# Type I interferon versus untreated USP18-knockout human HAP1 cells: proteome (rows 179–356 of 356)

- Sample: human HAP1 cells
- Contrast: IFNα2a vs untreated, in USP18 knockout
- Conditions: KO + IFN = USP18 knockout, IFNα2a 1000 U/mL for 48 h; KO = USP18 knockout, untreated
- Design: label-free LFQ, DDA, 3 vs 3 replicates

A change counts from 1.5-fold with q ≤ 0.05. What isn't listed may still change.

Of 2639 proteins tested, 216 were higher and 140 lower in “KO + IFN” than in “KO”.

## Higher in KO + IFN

| gene | accession | fold change | replicates agreeing |
| --- | --- | --- | --- |
| MRPS7 | Q9Y2R9 | 2.2x | 2/2 |
| S100A10 | P60903 | 2.2x | 3/3 |
| LSM1 | O15116 | 2.1x | 3/3 |
| GOLPH3 | Q9H4A6 | 2.1x | 3/3 |
| TOR1A | O14656 | 2.1x | 3/3 |
| RMDN3 | Q96TC7 | 2.1x | 3/3 |
| PCLAF | Q15004 | 2.1x | 3/3 |
| EFL1 | Q7Z2Z2 | 2x | 3/3 |
| FERMT1 | Q9BQL6 | 2x | 3/3 |
| PDXK | O00764 | 2x | 3/3 |
| COL1A1 | P02452 | 2x | 3/3 |
| BST2 | Q10589 | 2x | 3/3 |
| ARHGEF1 | Q92888 | 2x | 3/3 |
| RCN1 | Q15293 | 2x | 3/3 |
| ANKFY1 | Q9P2R3 | 2x | 3/3 |
| ECHS1 | P30084 | 2x | 3/3 |
| ZC3HAV1 | Q7Z2W4 | 1.9x | 3/3 |
| TJP2 | Q9UDY2 | 1.9x | 3/3 |
| DNAJC9 | Q8WXX5 | 1.9x | 3/3 |
| DNAJA1 | P31689 | 1.9x | 3/3 |
| BOLA2 | Q9H3K6 | 1.9x | 3/3 |
| NUDCD1 | Q96RS6 | 1.9x | 3/3 |
| MCCC2 | Q9HCC0 | 1.9x | 3/3 |
| MOV10 | Q9HCE1 | 1.9x | 3/3 |
| CYB5R3 | P00387 | 1.9x | 3/3 |
| SPTBN2 | O15020 | 1.9x | 2/2 |
| MESD | Q14696 | 1.8x | 3/3 |
| COL1A2 | P08123 | 1.8x | 3/3 |
| CKS2 | P33552 | 1.8x | 3/3 |
| CTNNBL1 | Q8WYA6 | 1.8x | 3/3 |
| FAHD2A/FAHD2B | Q96GK7 | 1.8x | 3/3 |
| RABGGTB | P53611 | 1.8x | 3/3 |
| HSPA5 | P11021 | 1.8x | 3/3 |
| DYNLL1 | P63167 | 1.8x | 3/3 |
| TSFM | P43897 | 1.8x | 3/3 |
| UFD1 | Q92890 | 1.8x | 3/3 |
| HNRNPC | P07910 | 1.8x | 3/3 |
| CBR1 | P16152 | 1.8x | 3/3 |
| RRBP1 | Q9P2E9 | 1.8x | 3/3 |
| LUC7L3 | O95232 | 1.8x | 3/3 |
| ACTN4 | O43707 | 1.8x | 3/3 |
| SF3B6 | Q9Y3B4 | 1.8x | 3/3 |
| STAT3 | P40763 | 1.7x | 3/3 |
| FTO | Q9C0B1 | 1.7x | 3/3 |
| CKAP2 | Q8WWK9 | 1.7x | 3/3 |
| PRDX6 | P30041 | 1.7x | 3/3 |
| SEC23B | Q15437 | 1.7x | 3/3 |
| TNPO2 | O14787 | 1.7x | 3/3 |
| RIC8A | Q9NPQ8 | 1.7x | 3/3 |
| ACSL4 | O60488 | 1.7x | 3/3 |
| COPE | O14579 | 1.7x | 3/3 |
| PARVB | Q9HBI1 | 1.7x | 3/3 |
| PDIA4 | P13667 | 1.7x | 3/3 |
| SCRN1 | Q12765 | 1.7x | 3/3 |
| CRTAP | O75718 | 1.7x | 3/3 |
| CNDP2 | Q96KP4 | 1.7x | 3/3 |
| HM13 | Q8TCT9 | 1.7x | 3/3 |
| MGST1 | P10620 | 1.7x | 3/3 |
| TWF1 | Q12792 | 1.7x | 3/3 |
| UBE2V1 | Q13404 | 1.7x | 3/3 |
| EEF1D | P29692 | 1.7x | 3/3 |
| SMCHD1 | A6NHR9 | 1.7x | 3/3 |
| VAC14 | Q08AM6 | 1.6x | 3/3 |
| NFYC | Q13952 | 1.6x | 3/3 |
| U2AF1 | Q01081 | 1.6x | 3/3 |
| METTL13 | Q8N6R0 | 1.6x | 3/3 |
| MANF | P55145 | 1.6x | 3/3 |
| HSP90AB2P | Q58FF8 | 1.6x | 3/3 |
| APP | P05067 | 1.6x | 3/3 |
| WRNIP1 | Q96S55 | 1.6x | 3/3 |
| RTCA | O00442 | 1.6x | 3/3 |
| PIN1 | Q13526 | 1.6x | 3/3 |
| PRCP | P42785 | 1.6x | 3/3 |
| UBL5 | Q9BZL1 | 1.6x | 3/3 |
| MRPL44 | Q9H9J2 | 1.6x | 3/3 |
| L3HYPDH | Q96EM0 | 1.6x | 3/3 |
| CISD2 | Q8N5K1 | 1.6x | 2/2 |
| P4HB | P07237 | 1.6x | 3/3 |
| MRPS25 | P82663 | 1.6x | 3/3 |
| TMED9 | Q9BVK6 | 1.6x | 3/3 |
| SUPT6H | Q7KZ85 | 1.6x | 3/3 |
| ATP6V0D1 | P61421 | 1.6x | 3/3 |
| PPIB | P23284 | 1.5x | 3/3 |
| BSG | P35613 | 1.5x | 3/3 |
| ARF4 | P18085 | 1.5x | 3/3 |
| LAMTOR1 | Q6IAA8 | 1.5x | 3/3 |
| EIF4A2 | Q14240 | 1.5x | 3/3 |
| CALR | P27797 | 1.5x | 3/3 |
| SAR1A | Q9NR31 | 1.5x | 3/3 |
| DNM1L | O00429 | 1.5x | 3/3 |
| MINPP1 | Q9UNW1 | 1.5x | 3/3 |
| ACADVL | P49748 | 1.5x | 3/3 |
| CALU | O43852 | 1.5x | 3/3 |
| DYNLRB1 | Q9NP97 | 1.5x | 3/3 |
| NAP1L4 | Q99733 | 1.5x | 3/3 |
| NUP62 | P37198 | 1.5x | 3/3 |
| PDIA3 | P30101 | 1.5x | 3/3 |

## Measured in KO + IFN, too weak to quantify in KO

| gene name | protein id | replicates detected |
| --- | --- | --- |
| MASTL | Q96GX5 | 3/3 |
| SSR1 | P43307 | 3/3 |
| GSDMD | P57764 | 3/3 |
| SQOR | Q9Y6N5 | 3/3 |
| PARP12 | Q9H0J9 | 3/3 |
| IFI44 | Q8TCB0 | 3/3 |
| SPATS2L | Q9NUQ6 | 3/3 |
| MYD88 | Q99836 | 3/3 |
| WLS | Q5T9L3 | 3/3 |
| NFKB1 | P19838 | 3/3 |
| FHL3 | Q13643 | 3/3 |
| BRCC3 | P46736 | 3/3 |
| CD2AP | Q9Y5K6 | 3/3 |
| ZNF622 | Q969S3 | 3/3 |
| UNC93B1 | Q9H1C4 | 3/3 |
| PLSCR1 | O15162 | 3/3 |
| CD99 | P14209 | 3/3 |
| PIK3AP1 | Q6ZUJ8 | 3/3 |
| ZNF618 | Q5T7W0 | 3/3 |
| THTPA | Q9BU02 | 3/3 |
| CASP7 | P55210 | 3/3 |
| MBD1 | Q9UIS9 | 3/3 |
| SNX17 | Q15036 | 3/3 |
| SEC24D | O94855 | 3/3 |
| TRIM26 | Q12899 | 3/3 |
| ALG2 | Q9H553 | 3/3 |
| NDRG2 | Q9UN36 | 3/3 |
| ARID3B | Q8IVW6 | 3/3 |
| PLOD2 | O00469 | 3/3 |
| VPS36 | Q86VN1 | 3/3 |

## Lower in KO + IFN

| gene | accession | fold change | replicates agreeing |
| --- | --- | --- | --- |
| ZFR | Q96KR1 | 1.6x | 3/3 |
| FADS2 | O95864 | 1.6x | 3/3 |
| ISYNA1 | Q9NPH2 | 1.6x | 3/3 |
| GPC3 | P51654 | 1.6x | 3/3 |
| CORO1A | P31146 | 1.6x | 3/3 |
| LRRFIP1 | Q32MZ4 | 1.6x | 3/3 |
| MTHFD2 | P13995 | 1.6x | 3/3 |
| COTL1 | Q14019 | 1.6x | 3/3 |
| ALDH6A1 | Q02252 | 1.6x | 3/3 |
| UQCRFS1/UQCRFS1P1 | P47985 | 1.6x | 3/3 |
| CKAP5 | Q14008 | 1.6x | 3/3 |
| RIF1 | Q5UIP0 | 1.6x | 3/3 |
| PRMT3 | O60678 | 1.6x | 3/3 |
| HMGN1 | P05114 | 1.6x | 3/3 |
| JUP | P14923 | 1.6x | 3/3 |
| ABCD3 | P28288 | 1.6x | 3/3 |
| AGL | P35573 | 1.6x | 3/3 |
| CBX5 | P45973 | 1.6x | 3/3 |
| DSTN | P60981 | 1.6x | 3/3 |
| PBK | Q96KB5 | 1.6x | 3/3 |
| BUB1B | O60566 | 1.5x | 3/3 |
| CCDC124 | Q96CT7 | 1.5x | 3/3 |
| NNT | Q13423 | 1.5x | 3/3 |
| DHX8 | Q14562 | 1.5x | 3/3 |
| SERBP1 | Q8NC51 | 1.5x | 3/3 |
| HP1BP3 | Q5SSJ5 | 1.5x | 3/3 |
| MZT2A/MZT2B | Q6P582 | 1.5x | 3/3 |
| EIF4B | P23588 | 1.5x | 3/3 |
| APEH | P13798 | 1.5x | 3/3 |
| JPT1 | Q9UK76 | 1.5x | 3/3 |
| RB1 | P06400 | 1.5x | 3/3 |
| YBX3 | P16989 | 1.5x | 3/3 |
| CSDE1 | O75534 | 1.5x | 3/3 |
| ATP5MG | O75964 | 1.5x | 3/3 |
| MRI1 | Q9BV20 | 1.5x | 3/3 |
| NEDD8 | Q15843 | 1.5x | 3/3 |
| OXA1L | Q15070 | 1.5x | 3/3 |
| PRKCI | P41743 | 1.5x | 3/3 |
| MTDH | Q86UE4 | 1.5x | 3/3 |

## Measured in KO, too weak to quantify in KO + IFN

| gene | accession | replicates detected |
| --- | --- | --- |
| BRD3 | Q15059 | 3/3 |
| RCOR1 | Q9UKL0 | 3/3 |
| FHL2 | Q14192 | 3/3 |
| GNL3L | Q9NVN8 | 3/3 |
| ATRX | P46100 | 3/3 |
| CC2D1A | Q6P1N0 | 3/3 |
| SHOC2 | Q9UQ13 | 3/3 |
| EIF2D | P41214 | 3/3 |
| GAA | P10253 | 3/3 |
| CHD3 | Q12873 | 3/3 |
| PPOX | P50336 | 3/3 |
| DICER1 | Q9UPY3 | 3/3 |